== EGM_17087 peptide-methionine (S)-S-oxide reductase, Macaca fascicularis ==

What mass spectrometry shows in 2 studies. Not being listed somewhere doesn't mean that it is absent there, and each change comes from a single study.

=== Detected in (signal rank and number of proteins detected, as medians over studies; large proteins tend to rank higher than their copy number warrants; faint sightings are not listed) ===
• liver [no. 1600 of 4300 (1 study)]
• spinal cord [no. 2200 of 5200 (1 study)]
• cerebral cortex [no. 3400 of 5300 (1 study)]